**Chaetomium thermophilum Probable lysine--tRNA ligase, cytoplasmic (CTHT_0044380)**

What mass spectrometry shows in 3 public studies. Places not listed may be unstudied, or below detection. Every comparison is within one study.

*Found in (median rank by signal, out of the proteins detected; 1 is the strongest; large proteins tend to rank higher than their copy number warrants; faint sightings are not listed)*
* mycelium: no. 220 of 3700 (1 study)
* cultured cells: no. 290 of 5000 (1 study)

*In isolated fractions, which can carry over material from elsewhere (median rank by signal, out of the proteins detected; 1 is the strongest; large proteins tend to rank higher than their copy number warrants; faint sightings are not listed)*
* cultured cells, high-molecular-weight SEC fractions: no. 170 of 3000 (1 study)